Uncharacterized WD repeat-containing protein C1773.01 (SPBC1773.01) in Schizosaccharomyces pombe

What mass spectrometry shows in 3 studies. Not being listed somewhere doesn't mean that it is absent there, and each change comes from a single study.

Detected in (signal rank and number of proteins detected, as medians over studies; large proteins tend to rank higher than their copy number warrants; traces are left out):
cultured cells — rank 1600 of 2400 (3 studies, 1200 to 1700)

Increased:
thiamine (3 h, slp1 repression) vs no thiamine (3 h) [fission yeast p41-nmt1:slp1 cells grown in EMM]: 1.6-fold (n=4)
thiamine (6 h, slp1 repression) vs 0 h [fission yeast p41-nmt1:slp1 cells grown in EMM]: 1.5-fold (n=4)